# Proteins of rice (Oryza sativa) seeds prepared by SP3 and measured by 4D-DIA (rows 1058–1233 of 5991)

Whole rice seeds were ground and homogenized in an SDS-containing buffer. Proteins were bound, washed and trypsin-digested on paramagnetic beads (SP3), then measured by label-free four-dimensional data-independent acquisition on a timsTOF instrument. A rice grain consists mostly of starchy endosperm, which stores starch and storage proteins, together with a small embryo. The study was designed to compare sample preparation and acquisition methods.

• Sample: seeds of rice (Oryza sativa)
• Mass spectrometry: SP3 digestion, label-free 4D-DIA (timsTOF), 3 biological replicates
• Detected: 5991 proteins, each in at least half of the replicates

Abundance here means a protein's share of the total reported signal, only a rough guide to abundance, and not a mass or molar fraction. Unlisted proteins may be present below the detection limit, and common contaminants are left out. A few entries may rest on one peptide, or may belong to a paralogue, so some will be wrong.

1058. OsJ_00159 – Fructose-bisphosphate aldolase [B9EZ83] [120 ppm]
1059. OJ1001_G09.33-1 – AKIN beta3 [A0A0P0XLL7] [120 ppm]
1060. Os02g0789600 – Dem protein [A0A0P0VQH2] [120 ppm]
1061. OsJ_11889 – Translation initiation factor eIF2B subunit delta [A3AKT9] [120 ppm]
1062. ERG3 – Elicitor-responsive protein 3 [Q0JBH9] [120 ppm]
1063. PDIL2-2 – Protein disulfide isomerase-like 2-2 [Q942L2] [120 ppm]
1064. OJ1340_C08.135 – Xylulose kinase [A3BMP1] [120 ppm]
1065. Os05g0445500 – Os05g0445500 protein [B7F7A3] [120 ppm]
1066. OsJ_25204 – 4-alpha-glucanotransferase [B9FUC3] [120 ppm]
1067. Os05g0230600 – ER membrane protein complex subunit 1 [Q6ASZ2] [120 ppm]
1068. OsJ_19323 – Hyaluronan/mRNA-binding protein domain-containing protein [B9FLA5] [120 ppm]
1069. BIG – Auxin transport protein BIG [A0A3R5SQC7] [120 ppm]
1070. Os04g0398500 – Cytochrome b-c1 complex subunit Rieske, mitochondrial [A0A0P0WA69] [120 ppm]
1071. OsJ_02378 – Glycerophosphocholine acyltransferase 1 [A2ZUT4] [120 ppm]
1072. P0498E12.115 – Os08g0159100 protein [A0A0P0XBZ8] [120 ppm]
1073. RPL30 – Large ribosomal subunit protein eL30 [Q9SDG6] [120 ppm]
1074. OSJNBb0021K20.18 – SPFH domain / Band 7 family [A0A8J8XGF1] [120 ppm]
1075. P0616D06.101 – 60S ribosomal protein L27a [A0A0P0X901] [120 ppm]
1076. Os01g0617500 – Os01g0617500 protein [A0A0N7KDB8] [120 ppm]
1077. Os05g0362300 – Os05g0362300 protein [B9FHG2] [120 ppm]
1078. Os03g0694900 – valine--tRNA ligase [A0A0N7KHV5] [110 ppm]
1079. Os05g0182100 – Os05g0182100 protein [A0A0P0WIZ1] [110 ppm]
1080. Os11g0629200 – Os11g0629200 protein [A0A8J8YHU0] [110 ppm]
1081. Os11g0499600 – Os11g0499600 protein [A0A8J8Y338] [110 ppm, seen in 2 of 3]
1082. Os12g0234800 – Urease [B9GCH9] [110 ppm]
1083. Os09g0541700 – Os09g0541700 protein [A0A0P0XQ25] [110 ppm]
1084. Os01g0565900 – Protein transport protein Sec61 subunit beta [A0A8J8YE10] [110 ppm]
1085. Os12g0106000 – Ferritin [Q0IQR0] [110 ppm]
1086. AGPL3 – Glucose-1-phosphate adenylyltransferase large subunit 3, chloroplastic/amyloplastic [Q688T8] [110 ppm]
1087. Os08g0548900 – Proteasome subunit alpha type-7-A [Q6YT00] [110 ppm]
1088. OsJ_17132 – Cullin family profile domain-containing protein [B9FHD6] [110 ppm]
1089. MSRB5 – Peptide methionine sulfoxide reductase B5 [Q10L32] [110 ppm]
1090. Os04g0485300 – Glucose-6-phosphate 1-dehydrogenase [A0A0P0WC48] [110 ppm]
1091. ILL1 – IAA-amino acid hydrolase ILR1-like 1 [Q8S9S4] [110 ppm]
1092. Os03g0355600 – Beta-adaptin-like protein [Q10LA0] [110 ppm]
1093. Os01g0915800 – peptidylprolyl isomerase [A0A0P0VC02] [110 ppm]
1094. Os12g0482700 – Os12g0482700 protein [B9GD54] [110 ppm]
1095. GSA – Glutamate-1-semialdehyde 2,1-aminomutase, chloroplastic [Q6YZE2] [110 ppm]
1096. Os01g0742200 – Elongation factor 2 [Q0JJF3] [110 ppm]
1097. OsJ_15076 – Prohibitin [A3AUK5] [110 ppm]
1098. Os01g0331900 – Golgi apparatus membrane protein TVP23 [A0A0P0V210] [110 ppm]
1099. Os09g0127800 – Coatomer subunit alpha-3 [Q0J3D9] [110 ppm]
1100. Os01g0730300 – Trehalose 6-phosphate phosphatase [A0A0P0V7R6] [110 ppm]
1101. ERDJ3B – DnaJ protein ERDJ3B [B9FHF3] [110 ppm]
1102. Os03g0116500 – Os03g0116500 protein [A0A8J8XXT2] [110 ppm]
1103. Os04g0679100 – Clathrin light chain 1 [Q7XKE9] [110 ppm]
1104. Os03g0135300 – glutathione transferase [A0A0P0VSV5] [110 ppm]
1105. Os01g0652600 – Ketol-acid reductoisomerase [A0A0P0V602] [110 ppm]
1106. GME-2 – GDP-mannose 3,5-epimerase 2 [Q2R1V8] [110 ppm]
1107. OJ1754_E06.1 – Cinnamoyl-CoA reductase [A0A0P0W4P1] [110 ppm]
1108. Os02g0785800 – Os02g0785800 protein [A0A0P0VQE4] [110 ppm]
1109. OsJ_26878 – Signal recognition particle subunit SRP68 [B9G0A9] [110 ppm]
1110. Os09g0422000 – Hydroxycinnamoyl transferase [A0A0P0XLX4] [110 ppm]
1111. Os03g0248600 – phosphopyruvate hydratase [B9F6S8] [110 ppm]
1112. Os11g0577932 – Os11g0577932 protein [A0A0P0Y3N7] [110 ppm]
1113. Os01g0728700 – Os01g0728700 protein [A0A0P0V7R0] [110 ppm]
1114. OsJ_25062 – Pectinesterase [B9FYC2] [110 ppm]
1115. Os01g0618100 – Os01g0618100 protein [A0A0P0V5B1] [110 ppm]
1116. Os02g0567800 – Os02g0567800 protein [A0A0P0VKM1] [110 ppm]
1117. Os07g0608500 – 30S ribosomal protein S3, chloroplastic [A3BM20] [110 ppm]
1118. GT7 – Probable glycosyltransferase 7 [Q6Z5M3] [110 ppm]
1119. OsJ_16162 – non-specific serine/threonine protein kinase [B9FCI4] [110 ppm]
1120. Os01g0624000 – Neutral ceramidase [Q0JL46] [110 ppm]
1121. Os10g0445500 – HR-like lesion-inducer family protein [B9G5Z2] [110 ppm]
1122. Os11g0140600 – Os11g0140600 protein [Q0IUQ9] [110 ppm]
1123. Os11g0484000 – Probable bifunctional methylthioribulose-1-phosphate dehydratase/enolase-phosphatase E1 [Q2R483] [110 ppm]
1124. Os04g0390700 – OSJNBa0055C08.3 protein [Q0JDN1] [110 ppm]
1125. Os08g0127900 – Early embryogenesis protein [A0A0N7KP80] [110 ppm]
1126. Os01g0679700/Os05g0557000 – Large ribosomal subunit protein eL43z [P0DKK1] [110 ppm]
1127. ACT2 – Actin-2 [A3C6D7] [110 ppm]
1128. OsJ_21230 – Translation initiation factor eIF2B subunit gamma [B9FT36] [110 ppm]
1129. OsJ_27929 – UVR domain-containing protein [A3BUU4] [110 ppm]
1130. OSJNBa0010D22.28 – Inositol-1-monophosphatase [A3AJZ8] [110 ppm]
1131. Os04g0685300 – OSJNBa0088H09.15 protein [A0A0P0WGT5] [110 ppm]
1132. OsJ_20099 – Coatomer subunit beta' [B9FRG1] [110 ppm]
1133. OsJ_33500 – Uncharacterized protein [B9GA48] [110 ppm]
1134. Os06g0548000 – Aspartate aminotransferase [A0A0P0WXM3] [110 ppm]
1135. Os01g0281100 – Os01g0281100 protein [A0A979HJW2] [110 ppm]
1136. ACT3 – Actin-3 [Q10AZ4] [110 ppm]
1137. Os03g0801600 – Vacuolar protein sorting-associated protein 35 [A3ANQ3] [110 ppm]
1138. Os12g0210800 – 3-deoxy-8-phosphooctulonate synthase [Q0IPE5] [110 ppm]
1139. Os12g0615400 – 2-methyl-6-phytyl-1,4-hydroquinone methyltransferase 2, chloroplastic [Q2QM69] [110 ppm]
1140. Os02g0770000 – Proteasome subunit beta [A3ABR8] [110 ppm]
1141. OsJ_30095 – HpcH/HpaI aldolase/citrate lyase domain-containing protein [B9G4P5] [100 ppm]
1142. CPK10 – Calcium-dependent protein kinase 10 [Q6F3A6] [100 ppm, seen in 2 of 3]
1143. Os02g0205200 – Os02g0205200 protein [B9F3X8] [100 ppm]
1144. Os09g0394900 – Annexin [Q0J1Y0] [100 ppm]
1145. LOC_Os12g30540 – ubiquitinyl hydrolase 1 [Q2QQM3] [100 ppm]
1146. OST1B – Dolichyl-diphosphooligosaccharide--protein glycosyltransferase subunit 1B [B9FDT1] [100 ppm]
1147. Os07g0191000 – histidinol-phosphatase [Q0D817] [100 ppm]
1148. Os12g0236500 – Os12g0236500 protein [A0A8J8XKR6] [100 ppm]
1149. Os06g0473800 – Os06g0473800 protein [A0A0N7KM41] [100 ppm]
1150. Os03g0693700 – Germin-like protein 3-3 [Q851J8] [100 ppm]
1151. OsJ_23660 – Uncharacterized protein [A3BI48] [100 ppm]
1152. Os08g0562700 – Puromycin-sensitive aminopeptidase [B7EA73] [100 ppm]
1153. Os02g0768600 – inorganic diphosphatase [A0A0P0VQ00] [100 ppm]
1154. OsJ_10345 – RRM domain-containing protein [A0A8J8Y671] [100 ppm]
1155. CYL1 – Cyclase-like protein 1 [Q6ZIF9] [100 ppm]
1156. Os03g0815200 – Probable methylenetetrahydrofolate reductase (NADH) [Q75HE6] [100 ppm]
1157. OsJ_07374 – tyrosine--tRNA ligase [B9F0V7] [100 ppm]
1158. OJA1212_C06.19 – Os02g0104800 protein [Q6YPG4] [100 ppm]
1159. Os01g0283100 – Os01g0283100 protein [Q0JNK1] [100 ppm]
1160. Os04g0445700 – 3-oxoacyl-[acyl-carrier-protein] synthase [A0A0N7KJ45] [100 ppm]
1161. rbcL – Ribulose bisphosphate carboxylase large chain [P0C512] [100 ppm]
1162. OsJ_22295 – HIT domain-containing protein [B9FQE2] [100 ppm]
1163. OsJ_18647 – Uncharacterized protein [B9FIZ2] [100 ppm]
1164. Os01g0840100 – HSP70 [A0A0P0VAE2] [100 ppm]
1165. Os01g0125800 – 66 kDa stress protein [Q7F5T9] [100 ppm]
1166. Os10g0476600 – Os10g0476600 protein [A0A8J8XAJ8] [100 ppm]
1167. A7J2C3 – fructose-bisphosphatase [100 ppm]
1168. OsJ_05464 – Uncharacterized protein [B9F352] [100 ppm]
1169. DBB1 – DNA damage-binding protein 1 [Q6L4S0] [100 ppm]
1170. OsJ_25631 – Uncharacterized protein [A0A8J8YGQ9] [100 ppm]
1171. MT-CYB – Cytochrome b [P0C524] [100 ppm]
1172. FTSH5 – ATP-dependent zinc metalloprotease FTSH 5, mitochondrial [Q8LQJ8] [100 ppm]
1173. ENODL18 – Early nodulin-like protein 18 [A3BEP8] [100 ppm]
1174. OJ1118_G09.114 – Blue copper-binding protein-like [B9FV71] [100 ppm]
1175. SSI2 – Stearoyl-[acyl-carrier-protein] 9-desaturase 2, chloroplastic [Q8S059] [99 ppm]
1176. Os06g0602700 – Os06g0602700 protein [A0A0P0WYD6] [99 ppm]
1177. OsJ_02383 – Uncharacterized protein [B9EXR9] [99 ppm]
1178. Os03g0269000 – Os03g0269000 protein [A0A8J8Y8N3] [99 ppm]
1179. Os01g0124100 – Os01g0124100 protein [A0A0P0UYB2] [99 ppm]
1180. Os01g0829800 – Malate dehydrogenase [A0A8J8YRA3] [99 ppm]
1181. GDH3 – Glutamate dehydrogenase 3, mitochondrial [Q6H3Y7] [99 ppm]
1182. ISA1 – Isoamylase 1, chloroplastic [D0TZF0] [99 ppm]
1183. EIF4A3B/EIF4A3A – Eukaryotic initiation factor 4A-III homolog B [Q10I26] [99 ppm]
1184. UAH – Ureidoglycolate hydrolase [Q2QMN7] [99 ppm]
1185. Os01g0821700 – Non-green plastid inner envelope membrane protein [A0A0P0V9X2] [98 ppm]
1186. NSF – Vesicle-fusing ATPase [Q0DGP6] [98 ppm]
1187. P0466H10.34 – SCARECROW-like [A0A979HL05] [98 ppm]
1188. OsJ_23313 – RuvB-like helicase [A0A8J8XNX4] [98 ppm]
1189. GLO1 – Glycolate oxidase 1 [Q10CE4] [98 ppm]
1190. Os03g0151900 – Os03g0151900 protein [B9FB34] [98 ppm]
1191. Os07g0181000 – Pyruvate kinase [A3BH68] [97 ppm]
1192. Os12g0607000 – Os12g0607000 protein [A0A8J8Y7K1] [97 ppm]
1193. B1377B10.21 – Calcium load-activated calcium channel [A0A0P0W3A9] [97 ppm]
1194. Os05g0301700 – Os05g0301700 protein [A0A0P0WKA5] [97 ppm]
1195. HSP24.1 – 24.1 kDa heat shock protein, mitochondrial [Q6Z7V2] [97 ppm]
1196. Os10g0205200 – Ubiquitin-fold modifier-conjugating enzyme 1 [Q8S625] [97 ppm]
1197. P0603C10.39-1 – Fructose/tagatose bisphosphate aldolase [B9FSL7] [97 ppm]
1198. Os03g0381300 – Co-chaperone protein p23 [A0A0P0VYX4] [96 ppm]
1199. Os05g0540300 – Chaperonin [A0A0P0WQG6] [96 ppm]
1200. B1144D11.40-1 – serine--tRNA ligase [A0A0N7KD59] [96 ppm]
1201. OsJ_03246 – 1,4-alpha-D-glucan glucanohydrolase [B9EZ51] [96 ppm]
1202. Os06g0688200 – Os06g0688200 protein [A0A0P0X049] [96 ppm]
1203. OsJ_11458 – Uncharacterized protein [B9F9B5] [96 ppm]
1204. Os06g0103500 – Acyl-coenzyme A oxidase [A3B7J2] [96 ppm]
1205. Os05g0490100 – 60S ribosomal protein L30 [B9FKW1] [96 ppm]
1206. LOC_Os03g27320 – Transthyretin family protein, expressed [Q10KB1] [96 ppm]
1207. APY2 – Probable apyrase 2 [Q6Z4P2] [96 ppm]
1208. OSJNBa0069E14.7 – beta-glucosidase [A3AMQ2] [96 ppm]
1209. OsJ_34549 – RRM domain-containing protein [A3CD54] [95 ppm]
1210. Os03g0596900 – Os03g0596900 protein [Q0DQH0] [95 ppm]
1211. OsJ_21855 – 3-hydroxyisobutyryl-CoA hydrolase [B9FU02] [95 ppm]
1212. CAM2 – Calmodulin-2 [Q6F332] [95 ppm]
1213. Os05g0328333 – Os05g0328333 protein [A0A0P0WKT5] [94 ppm]
1214. PIP1-2 – Probable aquaporin PIP1-2 [Q7XSQ9] [94 ppm]
1215. 2ODD33 – Homoarginine-6-hydroxylase 2-ODD-233 [Q6K332] [94 ppm]
1216. OsJ_01243 – Cysteine proteinase inhibitor [B9EV54] [94 ppm]
1217. Os01g0673600 – Os01g0673600 protein [A0A8J8XXJ7] [94 ppm]
1218. Os01g0687800 – L-gulonolactone oxidase [A0A0N7KDJ2] [94 ppm]
1219. Os03g0784700 – Ferredoxin--NADP reductase, root isozyme, chloroplastic [P41345] [94 ppm]
1220. OsJ_34950 – Macrophage migration inhibitory factor homolog [A0A8J8XLS8] [94 ppm]
1221. P0592C06.125 – Eukaryotic translation initiation factor 3 subunit E [B9FW79] [94 ppm]
1222. RAP – Aspartic proteinase [P42211] [94 ppm]
1223. Os12g0638700 – Plasma membrane ATPase [Q0ILL4] [94 ppm]
1224. CARA – Carbamoyl phosphate synthase small chain, chloroplastic [Q6YV23] [93 ppm]
1225. OsJ_30372 – Sterol C-14 reductase [A0A8J8YLC0] [93 ppm]
1226. P0544B02.24 – Uncharacterized protein [Q6ETL0] [93 ppm]
1227. Os01g0743300 – Os01g0743300 protein [A0A0P0V816] [93 ppm]
1228. LOC_Os03g44620 – DnaJ protein, putative [A3AKW2] [93 ppm]
1229. Os07g0182100 – tryptophan synthase [A0A0N7KN12] [93 ppm]
1230. ITPK6 – Inositol-tetrakisphosphate 1-kinase 6 [Q0J0B2] [93 ppm]
1231. Os12g0182200 – Dihydrolipoamide acetyltransferase component of pyruvate dehydrogenase complex [A0A5S6R8X8] [93 ppm]
1232. CAD1 – Probable cinnamyl alcohol dehydrogenase 1 [Q8H859] [92 ppm]
1233. OJ1165_F02.119 – Betaine aldehyde dehydrogenase-like [A0A0P0XAL1] [92 ppm]